Calu – Calumenin, Mus musculus (entries 1 to 277 of 554)

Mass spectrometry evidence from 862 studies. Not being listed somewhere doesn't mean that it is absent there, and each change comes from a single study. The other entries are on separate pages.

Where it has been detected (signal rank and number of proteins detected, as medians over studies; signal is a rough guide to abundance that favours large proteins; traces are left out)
• hepatoma cells; rank 84 of 8600 (1 study)
• lung fibroblasts; rank 77 of 7100 (1 study)
• calvarial osteoblasts; rank 64 of 4800 (1 study)
• GT1-7 cells; rank 57 of 3700 (1 study)
• pancreatic cancer organoids; rank 75 of 5100 (1 study)
• lymph node fibroblastic reticular cells; rank 67 of 2800 (1 study)
• skin fibroblasts; rank 95 of 5400 (1 study)
• pancreatic cancer cells; rank 130 of 7100 (1 study)
• pericytes; rank 120 of 5000 (1 study)
• bEnd.3 cells; rank 130 of 5300 (2 studies, 120 to 150)
• MC3T3 cells; rank 45 of 480 (1 study)
• tenocytes; rank 170 of 6200 (1 study)
• spinal cord neural stem cells; rank 160 of 5400 (1 study)
• C2C12 myoblasts; rank 96 of 1700 (1 study)
• renal proximal tubule cells; rank 110 of 2000 (1 study)
• embryonic fibroblasts; rank 160 of 4800 (26 studies, middle half 87 to 310)
• mast cells; rank 190 of 6600 (1 study)
• liver sinusoidal endothelial cells; rank 200 of 6500 (1 study)
• ovary; rank 210 of 6900 (2 studies, 180 to 240)
• granulosa cells; rank 140 of 3200 (1 study)
• 3T3-L1 adipocytes; rank 140 of 3000 (1 study)
• NIH-3T3 cells; rank 170 of 4300 (9 studies, middle half 130 to 250)
• small cell lung cancer cells; rank 210 of 5700 (1 study)
• KP-1 cells; rank 170 of 3600 (1 study)
• MPC3 cells; rank 140 of 2500 (1 study)
• fibroblasts; rank 230 of 6400 (2 studies, 170 to 300)
• cardiac outflow tract; rank 230 of 6200 (1 study)
• colon epithelium (Mus musculus with Citrobacter rodentium); rank 230 of 6300 (1 study)
• diaphragm; rank 230 of 6100 (1 study)
• gonadal white adipocytes; rank 260 of 7600 (1 study)
• C2C12 myotubes; rank 190 of 3700 (4 studies, 120 to 920)
• muscle stem cells; rank 240 of 5900 (2 studies, 190 to 280)
• pancreatic epithelial cells; rank 250 of 5400 (1 study)
• MEF cells; rank 250 of 5100 (1 study)
• podocytes; rank 260 of 5500 (2 studies, 64 to 450)
• Y1 cells; rank 200 of 3400 (1 study)
• cardiac endothelial cells; rank 160 of 2100 (1 study)
• kidney medullary cells; rank 230 of 4200 (1 study)
• B16-F10 cells; rank 320 of 7400 (1 study)
• E0771 cells; rank 300 of 6000 (1 study)
• intestine; rank 340 of 7600 (3 studies, 180 to 880)
• abscess interface (Mus musculus with Staphylococcus aureus); rank 190 of 2200 (1 study)
• cortico-hippocampal neurons; rank 250 of 3800 (1 study)
• brain endothelial cells; rank 230 of 3100 (7 studies, 170 to 410)
• cancer-associated fibroblasts; rank 320 of 5500 (1 study)
• glomeruli; rank 420 of 9700 (1 study)
• epididymal white adipose tissue; rank 310 of 4800 (5 studies, 230 to 570)
• embryo head; rank 390 of 7400 (1 study)
• Neuro-2a cells; rank 330 of 5200 (4 studies, 300 to 730)
• sciatic nerve; rank 370 of 6400 (5 studies, 140 to 640)
• ML-1 cells; rank 390 of 7000 (1 study)
• cultured microglia; rank 390 of 7000 (1 study)
• CLU177 cells; rank 310 of 4100 (1 study)
• seminal vesicle; rank 120 of 560 (1 study)
• lung endothelial cells; rank 150 of 900 (1 study)
• gonadal white adipose tissue; rank 160 of 1000 (1 study)
• MH22a cells; rank 400 of 6300 (1 study)
• LLC cells; rank 370 of 5500 (1 study)
• muscle-tendon junction; rank 290 of 3400 (1 study)
• cortical astrocytes; rank 310 of 3900 (2 studies, 210 to 410)
• NCU10K cells; rank 310 of 3600 (1 study)
• spinal cord macrophages; rank 480 of 8400 (1 study)
• muscle satellite cells; rank 270 of 2700 (1 study)
• Pfa1 cells; rank 340 of 4100 (1 study)
• peritoneal macrophages; rank 440 of 6800 (1 study)
• cerebral microvessels; rank 260 of 2300 (1 study)
• spermatocytes; rank 450 of 7000 (1 study)
• trachea; rank 200 of 1300 (1 study)
• pluripotent stem cells; rank 470 of 7000 (1 study)
• inhibitory forebrain neurons; rank 340 of 3800 (1 study)
• thoracic aorta; rank 380 of 4400 (2 studies, 360 to 390)
• reprogrammed hepatocytes; rank 350 of 3800 (1 study)
• colon epithelial cells; rank 400 of 4700 (5 studies, 300 to 600)
• femur; rank 370 of 3700 (2 studies, 260 to 470)
• cortical GFP-negative cells; rank 380 of 3900 (2 studies, 340 to 410)
• lung adenocarcinoma cells; rank 450 of 5500 (1 study)
• mIMCD-3 cells; rank 450 of 5100 (2 studies, 180 to 720)
• B16 cells; rank 480 of 5600 (1 study)
• LM3 cells; rank 480 of 5800 (1 study)
• osteoclasts; rank 380 of 3400 (1 study)
• aorta; rank 350 of 2800 (6 studies, 150 to 610)
• skin; rank 340 of 2600 (4 studies, 240 to 850)
• peritoneal exudate cells; rank 460 of 4700 (1 study)
• astrocytes; rank 550 of 6800 (2 studies, 400 to 710)
• kidney abscess (Mus musculus with Staphylococcus aureus); rank 310 of 2100 (1 study)
• forearm bone; rank 550 of 6400 (1 study)
• macrophages; rank 510 of 5500 (2 studies, 450 to 560)
• mini-oocytes; rank 540 of 6000 (1 study)
• glomerular endothelial cells; rank 440 of 4000 (1 study)
• lung tumor-derived cells; rank 290 of 1800 (1 study)
• aortic arch; rank 300 of 1900 (2 studies, 190 to 420)
• prostate; rank 390 of 3100 (2 studies, 270 to 500)
• sublingual gland; rank 430 of 3900 (1 study)
• embryonic heart ventricle; rank 160 of 500 (1 study)
• microglia; rank 540 of 5600 (10 studies, middle half 480 to 870)
• dorsal root ganglion; rank 640 of 7900 (3 studies, 270 to 860)
• large intestine; rank 620 of 7300 (1 study)
• cortical projection neurons; rank 280 of 1400 (1 study)
• sperm; rank 480 of 4200 (3 studies, 440 to 1200)
• forebrain excitatory neurons; rank 500 of 4700 (1 study)
• subcutaneous white adipose tissue; rank 580 of 6100 (3 studies, 500 to 850)
• posterior presomitic mesoderm; rank 640 of 7400 (1 study)
• kidney cortex; rank 320 of 1800 (1 study)
• pelvis; rank 590 of 6100 (1 study)
• embryonic cerebral cortex; rank 590 of 6200 (2 studies, 360 to 830)
• cochlea; rank 270 of 1300 (1 study)
• adipose tissue; rank 620 of 6500 (1 study)
• spermatogonia; rank 600 of 5900 (2 studies, 590 to 600)
• mixed forebrain culture; rank 450 of 3300 (1 study)
• natural killer cells; rank 520 of 4600 (2 studies, 490 to 560)
• forepaw; rank 460 of 3500 (1 study)
• gonadal adipose tissue; rank 640 of 6400 (1 study)
• skeletal muscle endothelial cells; rank 230 of 810 (1 study)
• RIL-175 cells; rank 350 of 1900 (1 study)
• neural progenitor cells; rank 400 of 2400 (3 studies, 110 to 570)
• intestinal epithelial cells; rank 700 of 7300 (1 study)
• back skin; rank 500 of 3600 (1 study)
• lung; rank 590 of 5000 (21 studies, middle half 470 to 740)
• primary myoblasts; rank 600 of 5000 (2 studies, 210 to 980)
• KPK cells; rank 510 of 3700 (1 study)
• hippocampal neurons; rank 720 of 7300 (2 studies, 610 to 830)
• intestinal organoids; rank 580 of 4600 (3 studies, 540 to 980)
• neural stem cells; rank 510 of 3600 (4 studies, 160 to 880)
• J774A.1 cells; rank 670 of 5900 (1 study)
• anterior presomitic mesoderm; rank 750 of 7500 (1 study)
• neocortex; rank 620 of 5100 (1 study)
• tail tendon; rank 420 of 2300 (1 study)
• hippocampal CA pyramidal cell layer; rank 540 of 3800 (1 study)
• full-grown oocytes; rank 490 of 3200 (2 studies, 230 to 760)
• mesangial cells; rank 520 of 3500 (1 study)
• NSC-34 cells; rank 700 of 6300 (1 study)
• iKras PDAC cells; rank 630 of 5100 (1 study)
• somites; rank 770 of 7500 (1 study)
• neuroblastoma tumor; rank 810 of 8200 (2 studies, 730 to 880)
• liver endothelial cells; rank 570 of 4100 (1 study)
• amniotic fluid; rank 210 of 530 (1 study)
• embryonic stem cells; rank 640 of 5000 (24 studies, middle half 490 to 960)
• cardiomyocytes; rank 680 of 5500 (3 studies, 620 to 1600)
• splenic red pulp macrophages; rank 740 of 6400 (1 study)
• forebrain; rank 800 of 7600 (1 study)
• TtT/GF cells; rank 410 of 2000 (1 study)
• dorsal root ganglion macrophages; rank 400 of 1900 (1 study)
• retinal progenitor cells; rank 650 of 4700 (1 study)
• circle of Willis; rank 600 of 4000 (1 study)
• thymus; rank 850 of 7800 (3 studies, 520 to 1200)
• stomach; rank 850 of 7700 (3 studies, 340 to 870)
• kidney glomerulus; rank 920 of 8800 (1 study)
• CGR8 cells; rank 760 of 6000 (1 study)
• skeletal muscle; rank 560 of 3200 (17 studies, middle half 300 to 720)
• pulmonary artery smooth muscle cells; rank 460 of 2200 (1 study)
• kidney (Mus musculus with Mouse kidney parvovirus); rank 450 of 2100 (1 study)
• paw skin; rank 820 of 6900 (2 studies, 500 to 1100)
• alveolar type 2 cells; rank 610 of 3700 (1 study)
• spleen; rank 790 of 6300 (12 studies, middle half 560 to 1000)
• hematopoietic progenitor cells; rank 810 of 6600 (1 study)
• dentate gyrus granule cell layer; rank 630 of 3700 (1 study)
• mammary tumor cells; rank 540 of 2800 (2 studies, 260 to 810)
• soleus muscle; rank 680 of 4200 (7 studies, 160 to 1000)
• Hoxb8-derived macrophages; rank 740 of 5100 (2 studies, 660 to 840)
• pancreatic ductal adenocarcinoma xenograft (Homo sapiens with Mus musculus); rank 550 of 2800 (1 study)
• calvaria; rank 700 of 4600 (1 study)
• spinal cord stem cell cultures; rank 740 of 4900 (1 study)
• liver-recruited macrophages; rank 720 of 4600 (1 study)
• immortalized bone marrow-derived macrophages; rank 700 of 4400 (5 studies, 440 to 1000)
• spleen B cells; rank 820 of 5900 (2 studies, 790 to 840)
• proximal colon; rank 830 of 5900 (1 study)
• Renca cells; rank 330 of 920 (1 study)
• RAW264.7 cells; rank 760 of 4900 (5 studies, 65 to 820)
• muscle; rank 640 of 3500 (3 studies, 540 to 940)
• cecum; rank 710 of 4200 (1 study)
• distal colon; rank 850 of 6000 (1 study)
• aortic root; rank 550 of 2400 (1 study)
• peritoneal mast cells; rank 760 of 4700 (1 study)
• cecal submucosal edema; rank 510 of 2100 (1 study)
• γδT17 cells; rank 880 of 6100 (1 study)
• Paneth cells (Mus musculus with Salmonella enterica); rank 760 of 4600 (1 study)
• gastrocnemius muscle; rank 660 of 3400 (5 studies, 590 to 1100)
• Ba/F3 cells; rank 800 of 4900 (3 studies, 520 to 1200)
• small intestine; rank 890 of 6000 (2 studies, 450 to 1300)
• Paneth cells; rank 780 of 4600 (1 study)
• leukemia stem cells; rank 890 of 6100 (2 studies, 730 to 1100)
• jejunum; rank 850 of 5400 (3 studies, 820 to 1400)
• cortical neurons; rank 830 of 5200 (8 studies, middle half 520 to 1300)
• cortical cultures; rank 600 of 2700 (2 studies, 360 to 830)
• colon; rank 670 of 3300 (12 studies, middle half 550 to 740)
• BMA3.1A7 cells; rank 860 of 5500 (1 study)
• lung tumor; rank 820 of 5000 (2 studies, 780 to 860)
• cortical neurons (Mus musculus with West Nile virus); rank 810 of 4800 (1 study)
• blood progenitor cells; rank 1100 of 8300 (1 study)
• pre-B cells; rank 650 of 3000 (2 studies, 250 to 1000)
• Purkinje cells; rank 610 of 2600 (1 study)
• Th2 cells; rank 1000 of 7200 (2 studies, 520 to 1500)
• heart; rank 720 of 3600 (33 studies, middle half 520 to 1200)
• superior mesenteric artery; rank 590 of 2400 (1 study)
• lacrimal gland; rank 460 of 1500 (1 study)
• extensor digitorum longus muscle; rank 710 of 3400 (2 studies, 660 to 750)
• activated splenocytes; rank 870 of 5000 (1 study)
• quadriceps muscle; rank 690 of 3100 (3 studies, 240 to 940)
• testis; rank 920 of 5500 (8 studies, middle half 540 to 1100)
• left ventricle; rank 870 of 4800 (5 studies, 700 to 1400)
• MutuDC cells; rank 1000 of 6400 (1 study)
• bone marrow inflammatory monocytes; rank 1000 of 6700 (1 study)
• BV-2 cells; rank 980 of 6000 (5 studies, 620 to 1500)
• lens; rank 700 of 3100 (2 studies, 600 to 800)
• CD8+ T cells; rank 1000 of 6500 (15 studies, middle half 850 to 1200)
• spleen T cells; rank 730 of 3300 (1 study)
• bone marrow-derived macrophages; rank 830 of 4300 (12 studies, middle half 660 to 910)
• bronchoalveolar lavage fluid; rank 550 of 1900 (2 studies, 500 to 610)
• CT26 cells; rank 590 of 2100 (1 study)
• neural retina; rank 1000 of 6200 (2 studies, 920 to 1100)
• blood basophils; rank 790 of 3700 (1 study)
• heart endothelial cells; rank 370 of 820 (1 study)
• tibialis anterior muscle; rank 570 of 1900 (4 studies, 360 to 760)
• saliva; rank 680 of 2700 (1 study)
• heart left ventricle; rank 780 of 3500 (6 studies, 450 to 3300)
• AML12 cells; rank 840 of 4100 (3 studies, 440 to 930)
• gastruloids; rank 940 of 5000 (1 study)
• cultured hippocampal neurons; rank 880 of 4400 (1 study)
• oocytes and preimplantation embryos; rank 690 of 2600 (1 study)
• right ventricle; rank 930 of 4800 (4 studies, 770 to 1500)
• activated T cells; rank 640 of 2300 (1 study)
• brown adipose tissue; rank 890 of 4300 (11 studies, middle half 590 to 970)
• bone marrow-derived dendritic cells; rank 740 of 2900 (2 studies, 670 to 800)
• lymph node T cells; rank 1100 of 7000 (1 study)
• tendon; rank 750 of 3000 (2 studies, 310 to 1200)
• N9 microglia; rank 1100 of 6300 (1 study)
• head; rank 1100 of 5800 (1 study)
• CD4+ T cells; rank 1100 of 6600 (8 studies, middle half 900 to 1600)
• bone marrow monocytes; rank 890 of 4100 (1 study)
• colon enterocytes; rank 540 of 1500 (1 study)
• oocytes; rank 740 of 2800 (6 studies, 420 to 1400)
• preCFU-E bone marrow progenitors; rank 940 of 4400 (1 study)
• preMegE bone marrow progenitors; rank 920 of 4200 (1 study)
• IMG microglial cells; rank 1300 of 7700 (2 studies, 1200 to 1400)
• ileum; rank 580 of 1600 (3 studies, 440 to 910)
• liver; rank 970 of 4500 (91 studies, middle half 670 to 1200)
• marginal zone B cells; rank 1000 of 4900 (1 study)
• skeletal muscle fibers; rank 600 of 1700 (2 studies, 490 to 700)
• splenic marginal zone B cells; rank 1000 of 4900 (1 study)
• Hepa 1-6 cells; rank 1100 of 6100 (2 studies, 580 to 1700)
• heart infarct border zone; rank 800 of 2900 (1 study)
• B cells; rank 1200 of 6000 (3 studies, 750 to 2900)
• hepatocytes; rank 1100 of 5300 (4 studies, 210 to 2000)
• cortical cultures (Mus musculus with Human alphaherpesvirus 1); rank 970 of 4100 (1 study)
• kidney; rank 1100 of 5100 (25 studies, middle half 910 to 1700)
• bone marrow neutrophils; rank 970 of 4000 (3 studies, 790 to 1200)
• colon absorptive progenitor cells; rank 620 of 1600 (1 study)
• ileum (Mus musculus with Schistosoma mansoni); rank 500 of 1100 (1 study)
• rectus femoris muscle; rank 810 of 2700 (1 study)
• submandibular gland; rank 980 of 3900 (1 study)
• Hoxb8 progenitor cells; rank 1100 of 4800 (1 study)
• cornea; rank 530 of 1100 (1 study)
• activated B cells; rank 1400 of 7800 (2 studies, 1200 to 1600)
• ear dermis; rank 710 of 2000 (1 study)
• glomerulus; rank 1000 of 4200 (5 studies, 480 to 1800)
• visceral adipose tissue; rank 1300 of 6300 (2 studies, 1000 to 1500)
• cytotoxic T cells; rank 1300 of 6600 (5 studies, 1100 to 1300)
• pancreas; rank 1100 of 4800 (4 studies, 600 to 2000)
• MII oocytes; rank 1000 of 3800 (4 studies, 340 to 2100)
• Th17 cells; rank 1100 of 4600 (2 studies, 700 to 1500)
• retina; rank 1000 of 3800 (12 studies, middle half 850 to 1200)
• fetal liver HSPCs; rank 1000 of 3800 (1 study)
• primary hepatocytes; rank 1200 of 4900 (2 studies, 270 to 2000)
• midbrain; rank 1200 of 5100 (1 study)
• bone marrow-derived dendritic cells (Mus musculus with Murine coronavirus); rank 830 of 2600 (1 study)
• back skin dermis; rank 720 of 1900 (1 study)
• bone marrow pro/pre-B cells; rank 1100 of 4200 (1 study)
• Pfa1 embryonic fibroblasts; rank 740 of 1900 (1 study)
• Hoxb8-FL cells; rank 860 of 2600 (1 study)
• cerebellum; rank 1000 of 3600 (11 studies, middle half 890 to 1300)
• blood plasma; rank 720 of 1700 (2 studies, 450 to 980)
• cerebral cortex; rank 1300 of 5600 (12 studies, middle half 980 to 1700)
• hematopoietic stem cells; rank 680 of 1500 (3 studies, 330 to 720)
• flexor digitorum brevis muscle; rank 710 of 1700 (1 study)
• intestinal crypts; rank 1100 of 3800 (2 studies)
• type II pneumocytes; rank 710 of 1600 (1 study)
• colon (Mus musculus with Citrobacter rodentium); rank 1200 of 4700 (1 study)